## Arabidopsis thaliana LHCB2.1 (Chlorophyll a-b binding protein 2.1, chloroplastic)

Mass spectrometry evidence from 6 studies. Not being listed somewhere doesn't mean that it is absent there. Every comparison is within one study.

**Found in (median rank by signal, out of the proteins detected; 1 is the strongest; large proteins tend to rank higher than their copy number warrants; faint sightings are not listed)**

  shoot  rank 26 of 4400 (3 studies, 2 to 2300)

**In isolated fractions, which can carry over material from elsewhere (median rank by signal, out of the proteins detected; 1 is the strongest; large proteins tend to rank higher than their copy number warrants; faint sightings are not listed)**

  inflorescence, nuclei-enriched extract  rank 110 of 3200 (1 study)

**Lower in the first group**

  90 min twilight vs 0 min twilight in wild type, in rosettes of Arabidopsis thaliana Col-0 plants grown in 12 h light/12 h dark: 3.7-fold (n=4)
  nitrogen starvation vs control with nitrogen, in Arabidopsis thaliana Col-0 plants: 2.2-fold (n=4)
  nitrogen starvation vs control with nitrogen, in atg5 knockout, in Arabidopsis thaliana plants: 2-fold (n=4)